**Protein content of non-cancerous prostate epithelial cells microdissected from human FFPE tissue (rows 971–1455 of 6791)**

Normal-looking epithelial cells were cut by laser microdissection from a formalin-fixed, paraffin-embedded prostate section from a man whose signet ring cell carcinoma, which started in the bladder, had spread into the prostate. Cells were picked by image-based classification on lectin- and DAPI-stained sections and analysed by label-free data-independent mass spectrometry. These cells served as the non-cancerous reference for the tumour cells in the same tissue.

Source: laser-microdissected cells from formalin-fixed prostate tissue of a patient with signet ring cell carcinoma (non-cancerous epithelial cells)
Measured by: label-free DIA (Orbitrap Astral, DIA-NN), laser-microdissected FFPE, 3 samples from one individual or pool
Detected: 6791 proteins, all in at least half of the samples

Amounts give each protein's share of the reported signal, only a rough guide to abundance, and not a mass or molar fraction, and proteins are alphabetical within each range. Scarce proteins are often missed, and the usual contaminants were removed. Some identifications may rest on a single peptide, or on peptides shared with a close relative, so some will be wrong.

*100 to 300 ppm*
AAMDC
ABAT
ABCF3
ABHD10
ACIN1
ACO1
ACOT13
ACOX1
ACSL1
ACSL6
ACTR1A
ADAM10
ADAMTS1
ADIRF
AFG3L2
AGA
AGL
AHSG
AKAP17A
ALDH18A1
ALDH3A2
ALDH5A1
ALG5
ANK3
ANP32B
AOX1
AP2A1
AP2B1
AP2S1
APEH
APOA2
APOA4
APOBEC3F
APPL2
ARFIP1
ARGLU1
ARHGAP6
ARPC1A
ARPC5
ARSA
ASPH
ASRGL1
ATL3
ATP2C1
ATP5F1E/ATP5F1EP2
ATP5MF
ATP5PF
ATP6V0A1
ATP6V1E1
ATP9A
BCL2L2
BCLAF1
BET1L
BSG
BTBD1
BZW1
C11orf54
C3
CA1
CACYBP
CAP1
CAPN2
CAPRIN1
CBX3
CCT6B
CD38
CD47
CDC42
CDC42BPA
CDC5L
CHID1
CHMP1B
CHMP2A
CIB1
CLDN3
CLIC4
CLIP1
CLMN
CLPP
CLTB
CMBL
COA3
COG6
COG8
COL4A1
COPZ1
COTL1
CPNE1
CPQ
CPSF7
CPT1A
CROCC
CSDE1
CSE1L
CSNK2A1
CST3
CTBP1
CUTA
CYB5B
CYFIP1
CYP1B1
DBT
DCPS
DCTN2
DDAH2
DDX23
DDX42
DDX5
DEK
DHCR7
DHRS1
DKC1
DNAH1
DNAJB1
DNPH1
DPH6
DPM1
DPM3
DPP3
DPP7
DPY30
DPYSL2
DPYSL3
DTYMK
DYNLRB1
EIF2B5
EIF2S3
EIF3A
EIF3B
EIF3C
EIF3D
EIF3F
EIF3H
EIF3J
EIF3L
EIF5
EIF6
EIPR1
ELAPOR1
ELOB
EMC1
EMC8
ERG28
ERLIN1
ERLIN2
ERO1A
ESYT1
ETF1
ETHE1
EVC2
FAF2
FAH
FAM120A
FAM3B
FAM98B
FARSB
FDX1
FGB
FKBP1A
FMC1
FN3KRP
FTL
FUCA1
G3BP1
GALNT2
GALNT7
GALT
GC
GCLC
GCN1
GFM1
GFUS
GGT1
GLA
GLB1
GLRX3
GLS
GMDS
GNA11
GNAS
GOLGB1
GPD2
GPS1
GPX1
GRB2
GRHPR
GSPT1
H1-5
HAGH
HARS1
HDHD3
HEXA
HIBADH
HIBCH
HLA-A
HLA-C
HMGA1
HNRNPA0
HNRNPAB
HNRNPUL1
HOMER2
HP
HPRT1
HSD17B8
HSPA4
HUWE1
IARS1
IGKV3D-11/IGKV3-11
ILKAP
ITGB1
KARS1
KIAA1217
KIF13B
KIF18B
KIF5B
KLHL14
KRAS
LAMA5
LAMB2
LAMC1
LAMTOR3
LAP3
LEMD2
LIMA1
LIN7C
LNPK
LPCAT2
LPP
LSM6
LYN
LYPLA2
LYPLAL1
MAGED2
MAGOH
MAP4
MARCKS
MARS1
MBOAT7
MCCC2
MCTS1
MECP2
MEP1A
METAP2
MLPH
MPST
MRPL12
MRPS2
MRPS27
MRPS33
MRPS34
MTHFD1
MTPN
MVP
MYEF2
MYH11
MYL9
MYLK
MYO6
NAPRT
NARS1
NASP
NCLN
NCSTN
NDRG3
NDUFA10
NDUFA5
NDUFA6
NDUFA9
NDUFB10
NDUFB5
NDUFS4
NELFE
NFIC
NID1
NID2
NIPSNAP1
NIT1
NIT2
NNT
NOLC1
NOP58
NPC2
NUCB1
NUDT21
NUDT4
NUP107
NUP93
NUTF2
ORMDL2
PABPC4
PAFAH1B2
PAFAH1B3
PAICS
PCP4
PCYT1A
PDAP1
PDCD6
PDHB
PEPD
PFKM
PGAP2
PGC
PGM5
PIN1
PIP4K2C
PITHD1
PKP1
PLD3
PLEKHJ1
PLP2
PLXNB2
PMVK
PNPT1
POGLUT1
PPA2
PPCS
PPP1CA
PPP1CB
PPP2R2A
PRELP
PRKAA1
PRKACA
PRMT5
PRPF19
PRPSAP2
PSMA6
PSMA7
PSMB3
PSMB5
PSMB7
PSMB9
PSMC3
PSMC4
PSMC5
PSMD1
PSMD12
PSMD14
PSMD3
PSMD8
PSME3
PTER
PTGR1
PTMS
PUF60
QARS1
QDPR
QPRT
RAB25
RAB35
RAB39B
RAB5A
RALA
RANBP1
RAP2C
RBBP7
RBM14
RBM4B
RBM8A
RDH14
REXO2
RFT1
RHEB
RO60
RPA1
RPA2
RPL21
RPL28
RPL5
RPLP1
RPS12
RPS15
RPS23
RPS29
RPS6KA3
RRAS
RUVBL1
SACM1L
SAFB
SARS1
SBDS
SCAMP1
SCFD1
SCO1
SCP2
SCPEP1
SDHB
SEC14L2
SEC16A
SEC23IP
SEC24A
SELENOF
SEPTIN7
SERPINA5
SF3A1
SF3A3
SH3BGRL3
SHMT2
SKP1
SLC14A1
SLC25A11
SLC25A24
SLC25A4
SLC2A1
SLC35B2
SLC3A2
SLC4A4
SMARCC2
SMC1A
SMU1
SNAP23
SNRPA1
SNRPD1
SNTB2
SNX1
SNX9
SOD1
SPR
SRC
SRP14
SRP68
SRRM2
SRSF10
SRSF4
STIM1
STOML2
STX12
SUMF2
SUMO2
SUPT16H
SYNCRIP
SYNGR2
SYNJ2BP
TAPBP
TARDBP
TBC1D15
TCERG1
TFAM
THUMPD1
TIMM9
TJP2
TLN1
TM9SF3
TMCO1
TMEM263
TMEM33
TMEM43
TMEM63A
TMEM97
TMOD3
TMPO
TNPO1
TOMM70
TPR
TRA2A
TRAPPC3
TSN
UAP1
UBE2M
UBE2V1
UBTF
UFC1
UGP2
UQCRB
UQCRC2
USP24
USP39
USP5
USP7
USP9X
VAMP2
VAMP8
VAPA
VARS1
VPS29
VPS4B
VTN
WASF2
WFS1
XPO1
XRN2
YARS1
YBX1
YIPF4
YWHAH
ZMPSTE24